# Ig heavy chain V regions TEPC 15/S107/HPCM1/HPCM2/HPCM3 (P01787), Mus musculus

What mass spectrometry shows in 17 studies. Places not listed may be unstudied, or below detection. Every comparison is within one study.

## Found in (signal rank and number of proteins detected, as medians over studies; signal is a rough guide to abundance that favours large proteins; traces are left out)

  ascites  rank 240 of 1500 (2 studies, 220 to 270)
  blood plasma  rank 180 of 460 (7 studies, 100 to 1300)
  bronchoalveolar lavage fluid  rank 590 of 1000 (2 studies, 480 to 690)
  kidney glomerulus  rank 4100 of 8800 (1 study)
  small intestine  rank 4100 of 6900 (1 study)
  subcutaneous white adipose tissue  rank 4100 of 6900 (2 studies, 3300 to 5000)

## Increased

  imiquimod with vehicle gel vs vehicle gel only — back skin of adult mice — 1.7x (n=6)

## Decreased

  Candida albicans infection vs naive, in wild-type mice — blood plasma of C57BL/6J wild-type mice — 3.3x (n=6)
  yeast infection (72 h) vs naive, in wild-type mice — blood plasma of 8-week-old C57BL/6J wild-type mice — 3.3x (n=6)
  cold (5 °C) vs thermoneutral (30 °C), 3 weeks — subcutaneous white adipose tissue of male C57BL/6J mice — 1.9x (n=5)